== HVO_0725 – probable oxidoreductase (short-chain dehydrogenase family), Haloferax volcanii ==

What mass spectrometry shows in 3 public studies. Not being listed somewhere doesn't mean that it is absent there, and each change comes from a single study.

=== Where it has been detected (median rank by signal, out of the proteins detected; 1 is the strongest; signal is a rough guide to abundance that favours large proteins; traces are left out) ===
cultured cells | rank 190 of 2100 (2 studies, 110 to 260)

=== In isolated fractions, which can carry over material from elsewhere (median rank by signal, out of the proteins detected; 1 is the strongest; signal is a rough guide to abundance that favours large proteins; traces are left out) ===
cultured cells, membranes | rank 110 of 2200 (1 study)
cultured cells, soluble fraction | rank 470 of 2200 (1 study)